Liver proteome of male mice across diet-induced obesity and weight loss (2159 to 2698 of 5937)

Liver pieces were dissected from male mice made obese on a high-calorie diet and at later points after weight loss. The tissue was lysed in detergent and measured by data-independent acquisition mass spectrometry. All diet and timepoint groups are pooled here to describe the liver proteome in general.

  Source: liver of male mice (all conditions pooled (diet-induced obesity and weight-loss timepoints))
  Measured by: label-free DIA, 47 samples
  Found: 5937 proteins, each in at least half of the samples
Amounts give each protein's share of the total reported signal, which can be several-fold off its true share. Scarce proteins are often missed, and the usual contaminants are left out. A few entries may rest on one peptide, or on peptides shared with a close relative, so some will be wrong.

Ndrg3: 38 ppm; Kdm1a: 38 ppm; Sgta: 38 ppm; F2: 38 ppm; Rab32: 38 ppm; Ndufv3: 38 ppm; Slc33a1: 38 ppm; Arpp19: 38 ppm; Kctd12: 38 ppm; Cr1l: 38 ppm; Tbcb: 38 ppm; Uba3: 38 ppm; Pitrm1: 38 ppm; Mpp1: 38 ppm; Sf3a3: 38 ppm; Rtn4ip1: 37 ppm; Atxn2: 37 ppm; Chmp4b: 37 ppm; Itih4: 37 ppm; Tpk1: 37 ppm; Fkbp8: 37 ppm; Tomm20: 37 ppm; Lamtor1: 37 ppm; Ipo5: 37 ppm; Nt5c: 37 ppm; Pgghg: 37 ppm; Abraxas2: 37 ppm; Msmo1: 37 ppm; Cyp39a1: 37 ppm.
Itpr3: 37 ppm; Hmox2: 37 ppm; Cul1: 37 ppm; Cygb: 37 ppm; Czib: 37 ppm; Mien1: 37 ppm; Esyt1: 37 ppm; Isca2: 37 ppm; Clec4f: 37 ppm; Metap2: 37 ppm; Coro1a: 37 ppm; Dag1: 37 ppm; Dsg2: 37 ppm; Sfxn5: 37 ppm; Cmah: 37 ppm; Cd36: 37 ppm; Tm9sf4: 37 ppm; Clmn: 37 ppm; Ubqln2: 37 ppm; Lgals3: 37 ppm; Xpnpep3: 37 ppm; Pex11g: 37 ppm; Stx7: 36 ppm; Sugt1: 36 ppm; Atp6v1g1: 36 ppm; Ist1: 36 ppm; Tmem135: 36 ppm; Hk1: 36 ppm; Srr: 36 ppm.
Ca2: 36 ppm; Slc25a45: 36 ppm; Casp8: 36 ppm; Icam1: 36 ppm; Cradd: 36 ppm; Ccdc124: 36 ppm; Tnpo1: 36 ppm; Actr1b: 36 ppm; Kdsr: 36 ppm; Ptprd: 36 ppm; Galk2: 36 ppm; Fdft1: 36 ppm; Ythdf3: 36 ppm; Emc4: 36 ppm; Dync1li1: 36 ppm; Rhog: 36 ppm; Xpnpep1: 35 ppm; Stim1: 35 ppm; Mfn2: 35 ppm; Coa3: 35 ppm; Creld2: 35 ppm; Tuba3a: 35 ppm; Tapbp: 35 ppm; Lrp1: 35 ppm; Rac2: 35 ppm; Ykt6: 35 ppm; Trappc5: 35 ppm; Serpinh1: 35 ppm; Afdn: 35 ppm.
Pam16: 35 ppm; Agk: 35 ppm; Gpr182: 35 ppm; Prkaa2: 35 ppm; Stau1: 35 ppm; Pcnp: 35 ppm; Timm8b: 35 ppm; Nln: 35 ppm; Chmp1b1: 35 ppm; Stxbp3: 35 ppm; Ppt1: 35 ppm; Plscr1: 35 ppm; Rbx1: 35 ppm; Palmd: 35 ppm; Htra2: 35 ppm; Ap3m1: 35 ppm; Wasf2: 35 ppm; Hdgfl3: 35 ppm; Tial1: 35 ppm; Galt: 35 ppm; Dynlrb1: 35 ppm; Srsf5: 35 ppm; Ier3ip1: 35 ppm; Fubp1: 35 ppm; Nae1: 35 ppm; Tbl2: 35 ppm; Uba2: 35 ppm; Cab39: 35 ppm; Nucks1: 34 ppm.
Eea1: 34 ppm; Hbs1l: 34 ppm; Cad: 34 ppm; Galnt3: 34 ppm; Larp4: 34 ppm; Celf1: 34 ppm; Kif5b: 34 ppm; Mpv17: 34 ppm; Gar1: 34 ppm; Trappc3: 34 ppm; Rcc1: 34 ppm; Cd82: 34 ppm; Mrpl11: 34 ppm; Fkbp5: 34 ppm; Rbm3: 34 ppm; Ruvbl2: 34 ppm; Rexo2: 34 ppm; Polr2e: 34 ppm; Sirt2: 34 ppm; Ecm1: 34 ppm; Aarsd1: 34 ppm; Mvk: 34 ppm; Rbpms: 34 ppm; Bid: 34 ppm; Prpf40a: 34 ppm; Npc2: 34 ppm; Sirt3: 34 ppm; Dmd: 33 ppm; Syap1: 33 ppm.
Purb: 33 ppm; Pdk2: 33 ppm; Supt16h: 33 ppm; Ctsf: 33 ppm; Cops6: 33 ppm; Timm10: 33 ppm; Bag5: 33 ppm; Sel1l: 33 ppm; Ugt1a2: 33 ppm; Ccz1: 33 ppm; Dnajb4: 33 ppm; Son: 33 ppm; Rbm25: 33 ppm; Gpx3: 33 ppm; Pak2: 33 ppm; Plod3: 33 ppm; Afmid: 33 ppm; Prcp: 33 ppm; Cd1d1: 33 ppm; Adam10: 33 ppm; Lin7a: 33 ppm; Mov10: 33 ppm; Mtx2: 33 ppm; Manba: 33 ppm; Acox3: 33 ppm; Hras: 33 ppm; Wdr73: 33 ppm; Snf8: 33 ppm; Eps15l1: 32 ppm.
Ralbp1: 32 ppm; Ndufab1: 32 ppm; Auh: 32 ppm; Mrpl16: 32 ppm; Gtf3c4: 32 ppm; Uap1: 32 ppm; Araf: 32 ppm; Mrpl3: 32 ppm; Atp2b4: 32 ppm; Luc7l3: 32 ppm; Mocs2: 32 ppm; Eml2: 32 ppm; Plbd2: 32 ppm; Nudt14: 32 ppm; Rbbp4: 32 ppm; Nmral1: 32 ppm; Tgfbi: 32 ppm; Septin11: 32 ppm; C8a: 32 ppm; Ppp2r2a: 32 ppm; Abcb8: 32 ppm; Stat5b: 32 ppm; Mocs1: 32 ppm; Selenof: 32 ppm; Pik3ap1: 32 ppm; G6pdx: 32 ppm; Cmtm6: 32 ppm; Fam114a1: 32 ppm; Mocos: 32 ppm.
Ganc: 32 ppm; Retreg3: 32 ppm; Ca8: 32 ppm; Nop10: 31 ppm; Nup93: 31 ppm; Usp47: 31 ppm; Osbpl8: 31 ppm; Fuom: 31 ppm; Mylk: 31 ppm; Ig gamma-2A chain C region secreted form (P01864): 31 ppm; Mrpl18: 31 ppm; Nadsyn1: 31 ppm; Mrpl21: 31 ppm; Safb: 31 ppm; Lyrm4: 31 ppm; Bet1: 31 ppm; Tcea1: 31 ppm; Zbtb8os: 31 ppm; Pcmtd1: 31 ppm; Lsm6: 31 ppm; Gyg1: 31 ppm; Srrm2: 31 ppm; Tmem41a: 31 ppm; Snx4: 31 ppm; Abhd17b: 31 ppm; Anxa3: 31 ppm; Mesd: 31 ppm; Fastkd5: 31 ppm; Kif13a: 31 ppm.
Dnaaf10: 31 ppm; Ranbp2: 31 ppm; Numb: 31 ppm; Fxr2: 31 ppm; Usp4: 31 ppm; Srrm1: 31 ppm; Pdxdc1: 31 ppm; Vamp2: 31 ppm; Abcb10: 31 ppm; Sntb2: 30 ppm; Skic8: 30 ppm; Diaph1: 30 ppm; Naa25: 30 ppm; Gpat3: 30 ppm; Pla2g6: 30 ppm; Sart3: 30 ppm; Mrpl23: 30 ppm; Ltf: 30 ppm; Slc6a12: 30 ppm; Stx12: 30 ppm; Arhgap1: 30 ppm; Iqgap1: 30 ppm; Cul4b: 30 ppm; Lemd2: 30 ppm; Lars2: 30 ppm; Ruvbl1: 30 ppm; Flot1: 30 ppm; Dpf2: 30 ppm; Ampd2: 30 ppm.
Scamp1: 30 ppm; Nt5c2: 30 ppm; Ubap2l: 30 ppm; Pfdn2: 30 ppm; Ppp3ca: 30 ppm; Mrps30: 30 ppm; Ca1: 30 ppm; Eif1a: 30 ppm; Pspc1: 30 ppm; Aifm2: 30 ppm; Slc39a14: 30 ppm; Anapc2: 30 ppm; Tmx3: 30 ppm; Sphk2: 30 ppm; Vps36: 30 ppm; Ifit3: 30 ppm; Dnajc19: 30 ppm; Pomp: 30 ppm; Pals1: 30 ppm; Prkab1: 30 ppm; Myo1e: 30 ppm; Tat: 30 ppm; Yars2: 30 ppm; Rbks: 30 ppm; Ilf3: 30 ppm; Mrpl39: 30 ppm; Mrps21: 29 ppm; Itga2b: 29 ppm; Arl3: 29 ppm.
Dpy19l1: 29 ppm; Ipo9: 29 ppm; Pltp: 29 ppm; Bnip1: 29 ppm; Commd3: 29 ppm; Fitm2: 29 ppm; Dap3: 29 ppm; Parvb: 29 ppm; Srp14: 29 ppm; Nutf2: 29 ppm; Sirt5: 29 ppm; Impdh2: 29 ppm; Xpo7: 29 ppm; Cnih4: 29 ppm; Acot7: 29 ppm; Rab5b: 29 ppm; Slc25a17: 29 ppm; Ahcyl2: 29 ppm; Mapre1: 29 ppm; Mob4: 29 ppm; Dusp23: 29 ppm; Abcb7: 29 ppm; Ece1: 29 ppm; Trim25: 29 ppm; Eif4ebp1: 29 ppm; Rnps1: 29 ppm; Mindy1: 29 ppm; Mrpl22: 29 ppm; Cul2: 29 ppm.
Rbpms2: 29 ppm; Dcun1d1: 29 ppm; Syvn1: 29 ppm; Ctcf: 29 ppm; Syngr2: 29 ppm; Ormdl2: 29 ppm; Actbl2: 29 ppm; Parp1: 29 ppm; Ptpn11: 29 ppm; Puf60: 29 ppm; Mrpl14: 29 ppm; Mipep: 29 ppm; Pts: 28 ppm; Slc25a42: 28 ppm; Fam210b: 28 ppm; Alg2: 28 ppm; Mrps15: 28 ppm; Eif2b2: 28 ppm; Rheb: 28 ppm; Nif3l1: 28 ppm; Sgpp1: 28 ppm; Rnase4: 28 ppm; Ssrp1: 28 ppm; Klc4: 28 ppm; Ankfy1: 28 ppm; Gmfb: 28 ppm; Man2b2: 28 ppm; Grb2: 28 ppm; Nolc1: 28 ppm.
Cnpy3: 28 ppm; S100a1: 28 ppm; Oxa1l: 28 ppm; Cstf2t: 28 ppm; Golim4: 28 ppm; Aspscr1: 28 ppm; Pfdn6: 28 ppm; Lancl1: 28 ppm; Gltpd2: 28 ppm; Ccdc25: 28 ppm; Aga: 28 ppm; Casp7: 28 ppm; Ablim1: 28 ppm; Ecsit: 28 ppm; Map2k4: 28 ppm; Slc25a25: 28 ppm; mt-Co3: 28 ppm; Ptdss1: 28 ppm; Atp5mc2: 27 ppm; Pip4p1: 27 ppm; Dgat2: 27 ppm; Hexa: 27 ppm; Csnk1g3: 27 ppm; C2cd2: 27 ppm; Coq3: 27 ppm; Jup: 27 ppm; Nudt2: 27 ppm; Mrpl9: 27 ppm; Vta1: 27 ppm.
Mtor: 27 ppm; Tnks1bp1: 27 ppm; Mmab: 27 ppm; Bccip: 27 ppm; Prpsap2: 27 ppm; Pafah1b3: 27 ppm; Tango2: 27 ppm; Hcfc1: 27 ppm; Pex3: 27 ppm; Hgs: 27 ppm; Dpagt1: 27 ppm; Pank1: 27 ppm; Thbs1: 27 ppm; Selenop: 27 ppm; Ube2z: 27 ppm; Slc4a4: 27 ppm; Smarcc1: 27 ppm; Cnpy4: 27 ppm; Dtd2: 27 ppm; Rbms1: 27 ppm; Bag6: 27 ppm; Apoa2: 27 ppm; Ifi35: 27 ppm; Kdelr2: 27 ppm; Xrcc5: 27 ppm; Pcdha4: 27 ppm; Usp39: 27 ppm; Grsf1: 27 ppm; Plxnb2: 27 ppm.
Ogfod3: 27 ppm; Itgal: 27 ppm; Rdh14: 27 ppm; Snap29: 27 ppm; Ptgs1: 27 ppm; Ada: 27 ppm; Lamtor3: 27 ppm; Marcksl1: 27 ppm; Yap1: 27 ppm; Ppp1cb: 27 ppm; Nudt21: 27 ppm; Ckm: 27 ppm; Mrps5: 27 ppm; Atxn10: 27 ppm; Gak: 27 ppm; Atp6v1c1: 27 ppm; Cavin2: 27 ppm; Apoa5: 27 ppm; Plpp3: 27 ppm; Ube2l6: 27 ppm; Ppp4c: 26 ppm; Mrpl58: 26 ppm; Gmds: 26 ppm; Cyrib: 26 ppm; Mapk9: 26 ppm; Pla2g15: 26 ppm; Pstpip2: 26 ppm; Man2c1: 26 ppm; Abhd16a: 26 ppm.
Pten: 26 ppm; Kgd4: 26 ppm; Mrps2: 26 ppm; Pex1: 26 ppm; Nagk: 26 ppm; Ndufaf4: 26 ppm; Mrps9: 26 ppm; Dync1li2: 26 ppm; Nme8: 26 ppm; Ndufaf3: 26 ppm; Stab1: 26 ppm; Mrpl45: 26 ppm; Kif1b: 26 ppm; Aqp8: 26 ppm; Rap2c: 26 ppm; Rfc3: 26 ppm; Marchf5: 26 ppm; Ugt3a1: 26 ppm; Slmap: 26 ppm; Sae1: 26 ppm; Cdk5: 26 ppm; Vps35l: 26 ppm; Ppie: 26 ppm; Eps15: 26 ppm; Hspa13: 26 ppm; Timmdc1: 26 ppm; Cox20: 26 ppm; Lhpp: 26 ppm; Mdp1: 26 ppm.
Fars2: 26 ppm; Taok3: 26 ppm; Osgep: 26 ppm; Snx12: 26 ppm; Cul3: 26 ppm; Clcc1: 26 ppm; Psmb10: 26 ppm; Shtn1: 26 ppm; Ap3s1: 26 ppm; Akt1s1: 26 ppm; Zpr1: 26 ppm; Parp3: 26 ppm; Gripap1: 26 ppm; Dhrs3: 26 ppm; Slc44a2: 26 ppm; L3hypdh: 26 ppm; Xirp1: 26 ppm; Add1: 26 ppm; Ptgr1: 26 ppm; F11r: 26 ppm; Csk: 26 ppm; Eng: 26 ppm; Nsun2: 25 ppm; Lrriq1: 25 ppm; Il1rap: 25 ppm; Cfb: 25 ppm; Rfk: 25 ppm; Mrps22: 25 ppm; Ca14: 25 ppm.
Mrpl55: 25 ppm; B4galt1: 25 ppm; Fads6: 25 ppm; Cda: 25 ppm; Acss3: 25 ppm; Hpn: 25 ppm; Aup1: 25 ppm; Ccdc22: 25 ppm; Prxl2b: 25 ppm; Sec11c: 25 ppm; Tfr2: 25 ppm; Vac14: 25 ppm; Nudt4: 25 ppm; Fam25a: 25 ppm; Hypk: 25 ppm; Paip1: 25 ppm; Gpr39: 25 ppm; Spag9: 25 ppm; Mrpl34: 25 ppm; Galns: 25 ppm; Prorsd1: 25 ppm; Igkv6-17: 25 ppm; Tnpo3: 25 ppm; Lims1: 25 ppm; Rprd1b: 25 ppm; Fam210a: 25 ppm; Idnk: 25 ppm; Mrpl52: 25 ppm; Srsf10: 25 ppm.
Slc38a4: 25 ppm; Tra2a: 25 ppm; Itga5: 25 ppm; Acot9: 25 ppm; Rpa1: 25 ppm; Chd8: 25 ppm; Ilf2: 25 ppm; Tmem120a: 25 ppm; Dpm3: 25 ppm; Mmaa: 25 ppm; Rragc: 25 ppm; Mrpl17: 25 ppm; Abi1: 25 ppm; Tubb6: 25 ppm; Septin4: 25 ppm; Mrpl49: 25 ppm; Fmo4: 24 ppm; Prune1: 24 ppm.